## Drosophila melanogaster ER membrane protein complex subunit 2 (EMC2B)

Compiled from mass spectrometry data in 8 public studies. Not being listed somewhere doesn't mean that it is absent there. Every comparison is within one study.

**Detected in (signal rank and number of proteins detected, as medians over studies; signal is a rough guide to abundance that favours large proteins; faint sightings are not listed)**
testis | #1300 of 5700 (1 study)
embryo | #830 of 1600 (1 study)
flight muscle | #1200 of 2200 (1 study)
head | #2100 of 5500 (2 studies, 2000 to 2100)

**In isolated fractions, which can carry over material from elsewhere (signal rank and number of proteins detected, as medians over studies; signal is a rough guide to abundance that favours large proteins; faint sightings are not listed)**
S2 cells, lipid droplets | #430 of 4100 (1 study)
Kc167 cells, nucleus | #430 of 3600 (1 study)

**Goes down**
fat body of third instar Drosophila melanogaster larvae; POLγ exonuclease-deficient mtDNA mutator vs tamas wild-type control: 1.7x (n=4)